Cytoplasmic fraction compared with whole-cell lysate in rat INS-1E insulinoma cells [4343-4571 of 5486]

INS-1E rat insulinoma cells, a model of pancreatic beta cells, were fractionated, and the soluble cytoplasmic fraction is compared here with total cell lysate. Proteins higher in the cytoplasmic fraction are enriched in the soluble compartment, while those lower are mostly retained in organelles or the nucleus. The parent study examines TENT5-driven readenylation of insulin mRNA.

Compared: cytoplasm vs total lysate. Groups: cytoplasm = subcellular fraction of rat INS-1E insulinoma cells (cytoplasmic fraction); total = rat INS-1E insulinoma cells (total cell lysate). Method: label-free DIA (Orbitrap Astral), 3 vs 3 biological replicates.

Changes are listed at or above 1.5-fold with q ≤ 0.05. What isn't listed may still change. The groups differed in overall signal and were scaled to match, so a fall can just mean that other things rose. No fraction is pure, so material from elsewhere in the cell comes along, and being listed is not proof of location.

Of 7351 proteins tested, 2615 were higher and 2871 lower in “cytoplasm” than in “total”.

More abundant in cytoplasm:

| gene | accession | protein name | factor |
| --- | --- | --- | --- |
| Ulk1 | D3ZMG0 | Serine/threonine-protein kinase | 1.7x |
| Dock5 | A0A8I5ZK89 | Dedicator of cytokinesis 5 | 1.7x |
| Rps6kb2 | D4AE24 | non-specific serine/threonine protein kinase | 1.7x |
| Arg1 | P07824 | Arginase-1 | 1.7x |
| Swsap1 | A0ABK0M4I8 | SWIM-type zinc finger 7 associated protein 1 | 1.7x |
| Faf1 | A0A8I6A189 | Fas associated factor 1 | 1.7x |
| Tns2 | F7FBH3 | Eukaryotic translation initiation factor 4B | 1.7x |
| Alms1 | A0A8I6G4M9 | ALMS1, centrosome and basal body associated protein | 1.7x |
| Ncapg | D3ZD72 | Non-SMC condensin I complex, subunit G | 1.7x |
| Xpo6 | A0ABK0LNQ4 | Exportin 6 | 1.7x |
| Rufy3 | A0A8L2QAC6 | RUN and FYVE domain containing 3 | 1.7x |
| Adprh | Q02589 | ADP-ribosylhydrolase ARH1 | 1.7x |
| Ranbp1 | A0A8I5ZTU5 | RAN binding protein 1 | 1.7x |
| Sec24a | A0A0G2JV63 | SEC24 homolog A, COPII coat complex component | 1.7x |
| Sec23b | A0A8I5ZKS5 | Protein transport protein SEC23 | 1.7x |
| Arhgef12 | A0A0G2K860 | Rho guanine nucleotide exchange factor 12 | 1.7x |
| Sat2 | A0A0G2K1J8 | Spermidine/spermine N1-acetyltransferase family member 2 | 1.7x |
| Spata2L | D4A9H7 | Spermatogenesis associated 2-like | 1.7x |
| Pctp | P53809 | Phosphatidylcholine transfer protein | 1.7x |
| Crybg3 | M0RDY6 | Crystallin beta-gamma domain containing 3 | 1.7x |
| Herc4 | Q5PQN1 | Probable E3 ubiquitin-protein ligase HERC4 | 1.7x |
| Trio | F1M0Z1 | Triple functional domain protein | 1.7x |
| Stil | A0A0G2KB96 | STIL, centriolar assembly protein | 1.7x |
| Erf | A0ABK0LUR4 | Ets2 repressor factor | 1.7x |
| Atg16l1 | D3ZFK6 | Autophagy-related protein 16-1 | 1.7x |
| Gopc | A0A8J8YNI6 | Golgi-associated PDZ and coiled-coil motif-containing protein | 1.7x |
| Relch | D3ZJ01 | RAB11-binding protein RELCH | 1.7x |
| Samhd1 | D3Z898 | Deoxynucleoside triphosphate triphosphohydrolase SAMHD1 | 1.7x |
| Pdxdc1 | G3V6B0 | Pyridoxal-dependent decarboxylase domain-containing protein 1 | 1.7x |
| C12h12orf43 | A0A8I6B0G7 | Protein CUSTOS | 1.7x |
| Cyld | Q66H62 | Ubiquitin carboxyl-terminal hydrolase CYLD | 1.7x |
| Bin3 | Q68FW8 | Bridging integrator 3 | 1.7x |
| Txnl4a | A0A0G2K7P4 | N-terminal amino-acid N(alpha)-acetyltransferase NatA | 1.7x |
| Cc2d1a | Q66HA5 | Coiled-coil and C2 domain-containing protein 1A | 1.7x |
| Stk25 | A0A8I5ZQ80 | non-specific serine/threonine protein kinase | 1.7x |
| Capzb | Q5XI32 | F-actin-capping protein subunit beta | 1.7x |
| Nisch | A0A8I5ZTG9 | Nischarin | 1.7x |
| Fbxw2 | B2RZ17 | F-box/WD repeat-containing protein 2 | 1.7x |
| Klhl42 | D4A9Z3 | Kelch-like protein 42 | 1.7x |
| Rbck1 | A0A0G2K3H9 | RanBP-type and C3HC4-type zinc finger-containing protein 1 | 1.7x |
| Clic2 | Q5M883 | Chloride intracellular channel protein 2 | 1.7x |
| Ralgds | Q03386 | Ral guanine nucleotide dissociation stimulator | 1.7x |
| Trappc6a | A0ABK0LBL2 | Trafficking protein particle complex subunit 6A | 1.7x |
| Ugdh | G3V6C4 | UDP-glucose 6-dehydrogenase | 1.7x |
| Polr2k | A0ABK0LDU3 | RNA polymerase II, I and III subunit K | 1.7x |
| Ilrun | A0A8J8XEJ8 | Protein ILRUN | 1.7x |
| Plek2 | D4ACD5 | Pleckstrin-2 | 1.7x |
| Stk17b | Q91XS8 | Serine/threonine-protein kinase 17B | 1.7x |
| Cplx2 | P84087 | Complexin-2 | 1.7x |
| Plcb1 | P10687 | 1-phosphatidylinositol 4,5-bisphosphate phosphodiesterase beta-1 | 1.7x |
| Anp32a | Q5PPH9 | Acidic leucine-rich nuclear phosphoprotein 32 family member | 1.7x |
| Rpap1 | Q3T1I9 | RNA polymerase II-associated protein 1 | 1.7x |
| Dop1a | A0A8I6A0N6 | DOP1 leucine zipper like protein A | 1.7x |
| Amz2 | Q400C7 | Archaemetzincin-2 | 1.7x |
| Ric8a | Q80ZG1 | Chaperone Ric-8A | 1.7x |
| Armt1 | Q6AYT5 | Damage-control phosphatase ARMT1 | 1.7x |
| Lig1 | A0A8J8XFV7 | DNA ligase | 1.7x |
| Arhgef17 | A0A0G2JXT9 | Rho guanine nucleotide exchange factor 17 | 1.7x |
| Srgap1 | F1M287 | SLIT-ROBO Rho GTPase-activating protein 1 | 1.7x |
| Parp10 | A0A8I6AH37 | Poly [ADP-ribose] polymerase | 1.7x |
| Mast3 | A0A0G2JVL3 | non-specific serine/threonine protein kinase | 1.7x |
| Fbxo33 | A0A8I6ADZ5 | F-box protein 33 | 1.7x |
| Ralgdsl1 | A0A8I6AGN1 | Ral guanine nucleotide dissociation stimulator like 1 | 1.7x |
| Rogdi | Q4V7D2 | Protein rogdi homolog | 1.7x |
| Senp8 | Q5FVJ8 | Sentrin-specific protease 8 | 1.7x |
| Spag7 | D3ZCG4 | Sperm associated antigen 7 | 1.7x |
| Dpysl2 | A0A8I6ANE0 | Dihydropyrimidinase-related protein 2 | 1.7x |
| Ufsp1 | A0ABK0LIC3 | UFM1-specific peptidase 1 | 1.7x |
| Tepsin | G3V8Y7 | AP-4 complex accessory subunit Tepsin | 1.7x |
| Cops2 | P61203 | COP9 signalosome complex subunit 2 | 1.7x |
| Poli | D4A8I8 | DNA polymerase iota | 1.7x |
| Sbno1 | F1LS26 | Protein strawberry notch homolog 1 | 1.7x |
| Nol3 | Q62881 | Nucleolar protein 3 | 1.7x |
| Kbtbd4 | A0A0G2K102 | Kelch repeat and BTB domain containing 4 | 1.7x |
| Tbk1 | D4A7D3 | Serine/threonine-protein kinase TBK1 | 1.7x |
| Ppp4c | G3V8M5 | Serine/threonine-protein phosphatase | 1.7x |
| Pcna | P04961 | Proliferating cell nuclear antigen | 1.7x |
| Lrrc14 | A0A0G2JUP6 | Leucine-rich repeat-containing protein 14 | 1.7x |
| Hsc70-ps1 | M0RCB1 | Heat shock cognate protein 70, pseudogene 1 | 1.7x |
| Brap | A0A8I5Y120 | BRCA1-associated protein | 1.7x |
| Csnk2a2 | F7FH41 | Casein kinase II subunit alpha | 1.7x |
| Hmbs | P19356 | Porphobilinogen deaminase | 1.7x |
| Dus1l | M0RCE2 | tRNA-dihydrouridine(16/17) synthase | 1.7x |
| Pmm1 | A6HT35 | Phosphomannomutase | 1.7x |
| Sesn2 | B2GUV6 | Sestrin 2 | 1.7x |
| Strip1 | G3V8E2 | Striatin-interacting protein 1 | 1.7x |
| Mthfs | A6I201 | 5-formyltetrahydrofolate cyclo-ligase | 1.7x |
| Wdtc1 | D4A7Z0 | WD and tetratricopeptide repeats protein 1 | 1.7x |
| Tpd52l2 | Q6PCT3 | Tumor protein D54 | 1.7x |
| Setd6 | D3ZSK5 | N-lysine methyltransferase SETD6 | 1.7x |
| Mef2a | A0A0G2JTF4 | Myocyte enhancer factor 2a | 1.7x |
| Arhgap12 | D3ZDI5 | Rho GTPase-activating protein 12 | 1.7x |
| Ubxn2b | P0C627 | UBX domain-containing protein 2B | 1.7x |
| Ddb1 | A0ABK0LHY0 | Damage-specific DNA binding protein 1 | 1.7x |
| Hlcs | A0A8I6AAD0 | Holocarboxylase synthetase | 1.7x |
| Ica1 | Q63054 | Islet cell autoantigen 1 | 1.7x |
| Fyco1 | D3Z9D2 | FYVE and coiled-coil domain-containing protein 1 | 1.7x |
| Camsap1 | D3Z8E6 | Calmodulin-regulated spectrin-associated protein 1 | 1.7x |
| RragB | Q63487 | Ras-related GTP-binding protein B | 1.7x |
| Tubg2 | A0A8I6A8A1 | Tubulin gamma chain | 1.7x |
| Uri1 | A0A8I6A6M3 | Protein NNX3 | 1.7x |
| Dact3 | M0R4J7 | Dishevelled-binding antagonist of beta-catenin 3 | 1.7x |
| Lrrfip2 | A0A8I5ZQP7 | Leucine-rich repeat flightless-interacting protein 2 | 1.7x |
| Mcm5 | A0ABK0LW71 | DNA replication licensing factor MCM5 | 1.7x |
| Necap2 | Q6P756 | Adaptin ear-binding coat-associated protein 2 | 1.7x |
| Ripk2 | G3V783 | Receptor-interacting serine/threonine-protein kinase 2 | 1.7x |
| Trim65 | D3ZY16 | E3 ubiquitin-protein ligase TRIM65 | 1.7x |
| Btf3 | F7EZE5 | Transcription factor BTF3 | 1.7x |
| Arhgap17 | Q99N37 | Rho GTPase-activating protein 17 | 1.7x |
| Ammecr1 | D3ZBY1 | AMMECR nuclear protein 1 | 1.7x |
| Cul4b | D3ZK73 | Cullin-4B | 1.7x |
| Tbc1d8b | A0A0G2K9M5 | TBC1 domain family member 8B | 1.7x |
| Trafd1 | G3V959 | TRAF-type zinc finger domain-containing protein 1 | 1.7x |
| Nab2 | A0A8I6B288 | Ngfi-A binding protein 2 | 1.7x |

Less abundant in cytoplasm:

| gene | accession | name | factor |
| --- | --- | --- | --- |
| Cnot2 | A0A8I5Y9U2 | CCR4-NOT transcription complex, subunit 2 | 2.3x |
| Htatsf1 | D4A997 | 17S U2 SnRNP complex component HTATSF1 | 2.3x |
| Bmal1 | D3ZT62 | Basic helix-loop-helix ARNT-like protein 1 | 2.3x |
| Zc3h15 | Q6U6G5 | Zinc finger CCCH domain-containing protein 15 | 2.3x |
| Ccdc136 | A0ABK0M053 | Coiled-coil domain containing 136 | 2.3x |
| Klf13 | A0ABK0M883 | KLF transcription factor 13 | 2.3x |
| Edf1 | P69736 | Endothelial differentiation-related factor 1 | 2.3x |
| Grk6 | A0ABK0L927 | G protein-coupled receptor kinase | 2.3x |
| Washc4 | D4A7I6 | WASH complex subunit 4 | 2.3x |
| G3bp1 | D3ZYS7 | Ras GTPase-activating protein-binding protein 1 | 2.3x |
| Epb41l5 | Q5FVG2 | Band 4.1-like protein 5 | 2.3x |
| Zc3h13 | E9PSN4 | Zinc finger CCCH type containing 13 | 2.3x |
| Zc3h3 | A0A8I6GIY9 | Zinc finger CCCH type containing 3 | 2.3x |
| Ibtk | A0A8I5ZUJ7 | Inhibitor of Bruton tyrosine kinase | 2.3x |
| Scnm1 | D3ZSG1 | Sodium channel modifier 1 | 2.3x |
| Dhx38 | D4A321 | RNA helicase | 2.3x |
| Zfp948 | A0A8I6ARX1 | Zinc finger protein 948 | 2.3x |
| Eps8 | F1M3L7 | Epidermal growth factor receptor kinase substrate 8 | 2.3x |
| Dlg5 | A0A8I6GLX4 | Disks large homolog 5 | 2.3x |
| Zfand2a | Q5U2P3 | AN1-type zinc finger protein 2A | 2.3x |
| Znf24 | Q7TNK3 | Zinc finger protein 24 | 2.3x |
| Gemin8 | A0ABK0LL53 | Gem (nuclear organelle) associated protein 8 | 2.3x |
| Fbxo41 | A0A0G2K9A9 | F-box protein 41 | 2.3x |
| Washc1 | B2RYF7 | WASH complex subunit 1 | 2.3x |
| Eif4g2 | A0ABZ3NNC4 | Eukaryotic translation initiation factor 4 gamma 2 | 2.3x |
| Mysm1 | A0ABK0MAV2 | Myb-like, SWIRM and MPN domain-containing protein 1 | 2.3x |
| Setd1b | A0A8I6ABT2 | [histone H3]-lysine(4) N-methyltransferase | 2.3x |
| Fgfr1op2 | Q6TA25 | FGFR1 oncogene partner 2 homolog | 2.3x |
| Atxn7l3 | D4A5H7 | Ataxin-7-like protein 3 | 2.3x |
| Ppwd1 | D3ZVP6 | Peptidylprolyl isomerase domain and WD repeat-containing protein 1 | 2.3x |
| Pias3 | O70260 | E3 SUMO-protein ligase PIAS3 | 2.3x |
| Msi1 | Q8K3P4 | RNA-binding protein Musashi homolog 1 | 2.3x |
| Wrap53 | Q5XII5 | Telomerase Cajal body protein 1 | 2.3x |
| Vps13c | A0A8I5ZMR7 | Vacuolar protein sorting 13 homolog C | 2.3x |
| Foxp1 | Q498D1 | Forkhead box protein P1 | 2.3x |
| Irf2bp2 | A0A8I5ZR43 | Interferon regulatory factor 2 binding protein 2 | 2.3x |
| Clock | A0A0G2K8N0 | Circadian locomoter output cycles protein kaput | 2.3x |
| Gpbp1 | A6I5M9 | Vasculin | 2.3x |
| Ppfibp1 | A0A8I6ANB2 | PPFIA binding protein 1 | 2.3x |
| Rpl15l3 | A0A8I6A471 | Ribosomal protein L15 | 2.3x |
| Lin37 | D4A503 | Lin-37 DREAM MuvB core complex component | 2.3x |
| Dhx29 | D3ZHW0 | ATP-dependent RNA helicase DHX29 | 2.3x |
| Helz2 | D4ADC2 | 3'-5' exoribonuclease HELZ2 | 2.3x |
| Diaph3 | F1LVW7 | Protein diaphanous homolog 3 | 2.3x |
| Nup205 | A0A8I5ZJ67 | Nucleoporin 205 | 2.2x |
| Atp8a2 | A0A8I5ZQP3 | Phospholipid-transporting ATPase | 2.2x |
| Cadps2 | A0A8I5Y244 | Calcium dependent secretion activator 2 | 2.2x |
| Dcun1d3 | Q4V8B2 | DCN1-like protein 3 | 2.2x |
| Prcc | A0ABK0L0D6 | Proline rich mitotic checkpoint control factor | 2.2x |
| Hoxc9 | D4A0V9 | Homeobox protein | 2.2x |
| Setbp1 | A0A8I6A7F2 | SET binding protein 1 | 2.2x |
| A0ABK0M9W1 | A0ABK0M9W1 | Ribosomal protein L32 like 3 | 2.2x |
| Pop4 | Q5M882 | Ribonuclease P protein subunit p29 | 2.2x |
| Nol4 | D4A3P4 | Nucleolar protein 4 | 2.2x |
| Sgsh | A0A8I5ZZ84 | N-sulfoglucosamine sulfohydrolase | 2.2x |
| Wwp1 | F7FIK1 | NEDD4-like E3 ubiquitin-protein ligase WWP1 | 2.2x |
| Aebp2 | A0A8I5ZWB4 | AE binding protein 2 | 2.2x |
| C2cd5 | A0ABK0LND7 | C2 calcium-dependent domain containing 5 | 2.2x |
| Vps16 | A6HQ90 | Vacuolar protein sorting-associated protein 16 homolog | 2.2x |
| Frs2 | A0A8I6A9E6 | Fibroblast growth factor receptor substrate 2 | 2.2x |
| LOC120102351 | A0ABK0M3Z6 | RING1 and YY1 binding protein | 2.2x |
| Exosc3 | D3ZT51 | Ribosomal RNA-processing protein 40 | 2.2x |
| Znf639 | Q5PPG4 | Zinc finger protein 639 | 2.2x |
| Lin9 | M0R885 | Lin-9 DREAM MuvB core complex component | 2.2x |
| Taf9 | Q5BKE0 | Transcription initiation factor TFIID subunit 9 | 2.2x |
| Mageb10 | A0A0G2K397 | MAGE family member B10 | 2.2x |
| Vps11 | D3ZTB4 | Vacuolar protein sorting-associated protein 11 homolog | 2.2x |
| Atxn1 | A0ABK0M4G7 | Ataxin 1 | 2.2x |
| Map6 | Q63560 | Microtubule-associated protein 6 | 2.2x |
| Mpdz | O55164 | Multiple PDZ domain protein | 2.2x |
| Elavl2 | A0ABK0LVM2 | ELAV-like protein | 2.2x |
| Trip4 | A0A0G2K0P5 | Thyroid hormone receptor interactor 4 | 2.2x |
| E4f1 | F1MAM9 | Transcription factor E4F1 | 2.2x |
| Prrc2a | A0ABK0KVV3 | Proline-rich coiled-coil 2A | 2.2x |
| Lin54 | Q641Z1 | Protein lin-54 homolog | 2.2x |
| Smg6 | D4A589 | Telomerase-binding protein EST1A | 2.2x |
| Barhl1 | P63156 | BarH-like 1 homeobox protein | 2.2x |
| Pakap | A0A8I5Y1X4 | Paralemmin A kinase anchor protein | 2.2x |
| Ttc21b | A0A8I6GBB8 | Tetratricopeptide repeat domain 21B | 2.2x |
| Mga | A0A8I6AGZ4 | MAX gene-associated protein | 2.2x |
| Pop1 | A0ABK0L0P8 | POP1 homolog, ribonuclease P/MRP subunit | 2.2x |
| Nsmce1 | Q499U6 | Non-structural maintenance of chromosomes element 1 homolog | 2.2x |
| Golga1 | D4A6K4 | Golgin subfamily A member 1 | 2.2x |
| Rack1 | P63245 | Small ribosomal subunit protein RACK1 | 2.2x |
| Fbrs | A0A8I6AD14 | Fibrosin | 2.2x |
| Rgs7 | A0A8I5YBW3 | Regulator of G-protein signaling 7 | 2.2x |
| Tnrc6a | A0ABK0LPN0 | Trinucleotide repeat containing adaptor 6A | 2.2x |
| Rpl10 | Q6PDV7 | Large ribosomal subunit protein uL16 | 2.2x |
| Virma | A0A8I5ZMM7 | Vir like m6A methyltransferase associated | 2.2x |
| Usp51 | D3ZUR6 | Ubiquitin carboxyl-terminal hydrolase | 2.2x |
| Raver2 | D3ZD78 | Ribonucleoprotein, PTB-binding 2 | 2.2x |
| Clint1 | A0A0G2JW94 | Clathrin interactor 1 | 2.2x |
| Rpl3 | P21531 | Large ribosomal subunit protein uL3 | 2.2x |
| Rab39a | D3ZZP2 | small monomeric GTPase | 2.2x |
| Utrn | G3V7L1 | Utrophin | 2.2x |
| Pcgf6 | Q5XI70 | Polycomb group RING finger protein 6 | 2.2x |
| Rbl1 | A0A573VVF2 | Retinoblastoma-like protein 1 | 2.2x |
| Bahd1 | A0ABK0LJ70 | Bromo adjacent homology domain containing 1 | 2.2x |
| Arhgap21 | A0A8I5ZNY8 | Rho GTPase activating protein 21 | 2.2x |
| Alg9 | A0ABK0LJG1 | Mannosyltransferase | 2.2x |
| Gemin4 | A0ABK0L6J7 | Gem (nuclear organelle) associated protein 4 | 2.2x |
| Luc7l1 | A0A8I6A458 | LUC7-like | 2.2x |
| Supt6h | A0A0G2K0J0 | Transcription elongation factor SPT6 | 2.2x |
| Spats2l | Q5U2T3 | SPATS2-like protein | 2.2x |
| E2f3 | A0A0G2K0V6 | E2F transcription factor 3 | 2.1x |
| Ccdc174 | Q5PQS7 | Coiled-coil domain-containing protein 174 | 2.1x |
| Qser1 | D3ZMD6 | Glutamine and serine rich 1 | 2.1x |
| Rab33a | D3ZCU8 | small monomeric GTPase | 2.1x |
| Zdhhc6 | F1LQB4 | Palmitoyltransferase | 2.1x |
| Rps13 | P62278 | Small ribosomal subunit protein uS15 | 2.1x |
| Kdm3a | D3ZLJ9 | Lysine-specific demethylase | 2.1x |
| Sarnp | Q498U4 | SAP domain-containing ribonucleoprotein | 2.1x |
| Top3b | D4A9Z2 | DNA topoisomerase | 2.1x |
| Ung | A0A8J8YLI4 | Uracil-DNA glycosylase | 2.1x |
| Scaper | A0ABK0M1U7 | S-phase cyclin A-associated protein in the ER | 2.1x |